# Caenorhabditis elegans cps-6 (Endonuclease G, mitochondrial)

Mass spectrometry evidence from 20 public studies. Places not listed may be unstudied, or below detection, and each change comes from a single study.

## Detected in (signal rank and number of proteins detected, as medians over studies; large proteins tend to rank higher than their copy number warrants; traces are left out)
* L4 larva: no. 1500 of 6000 (1 study)
* whole body: no. 1700 of 5200 (6 studies, 690 to 2400)
* whole animal: no. 1900 of 5000 (3 studies, 1600 to 2300)
* gonad: no. 1400 of 2500 (1 study)
* larva: no. 1700 of 3300 (1 study)
* whole organism: no. 2000 of 3800 (5 studies, 1400 to 2700)
* dauer larva: no. 2000 of 3100 (1 study)
* young adult: no. 2800 of 5200 (2 studies, 2200 to 3300)

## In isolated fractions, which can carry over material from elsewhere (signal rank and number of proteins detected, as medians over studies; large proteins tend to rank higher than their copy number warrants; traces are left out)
* L4 larva, mitochondria: no. 750 of 5900 (1 study)
* whole animal, polysomes: no. 780 of 2900 (1 study)

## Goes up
* whole adult C. elegans worms | daf-2(e1370) vs wild type, both at day 15 of adulthood | 2.9× (n=4)

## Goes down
* insoluble protein aggregates from Caenorhabditis elegans | day 6 vs day 0, wild type | 1.7× (n=3)
* whole adult C. elegans worms | day 5 vs day 1 of adulthood, wild type | 1.8× (n=4)
* whole adult C. elegans worms | day 15 vs day 1 of adulthood, wild type | 4.3× (n=4)
* whole adult Caenorhabditis elegans worms fed E. coli HT115 | adult day 12 vs adult day 2, both control RNAi | 1.7× (n=5)

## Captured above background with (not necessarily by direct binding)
* TurboID proximity-labelling pull-downs from adult Caenorhabditis elegans | TurboID::NPP-14 pull-down vs TurboID::PIE-1 3'UTR control | 8.4× (n=3)

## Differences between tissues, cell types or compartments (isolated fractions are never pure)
* Caenorhabditis elegans | gonad vs intestine, single-worm tissue | 2.3× higher (n=6)
* Caenorhabditis elegans | gonad vs intestine | 3.1× higher (n=3)